Tc00.1047053506855.140 (Vesicule-associated membrane protein, putative) in Trypanosoma cruzi

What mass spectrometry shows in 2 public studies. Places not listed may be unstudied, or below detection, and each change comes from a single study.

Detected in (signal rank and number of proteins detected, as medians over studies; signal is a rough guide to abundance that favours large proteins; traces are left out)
  amastigotes  no. 810 of 4700 (1 study)
  epimastigotes  no. 1100 of 7500 (1 study)
  trypomastigotes  no. 720 of 3400 (1 study)
  cultured cells (Trypanosoma cruzi with Rattus norvegicus)  no. 1900 of 3100 (1 study)

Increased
  Trypanosoma cruzi Sylvio X10 metacyclic trypomastigotes purified from culture vs Trypanosoma cruzi Sylvio X10 epimastigotes from axenic culture | metacyclic trypomastigotes vs epimastigotes | 1.5× (n=4)
  Trypanosoma cruzi Sylvio X10 amastigotes purified from infected H9-C2 cardiomyocyte cultures vs Trypanosoma cruzi Sylvio X10 epimastigotes from axenic culture | amastigotes vs epimastigotes | 2.1× (n=4)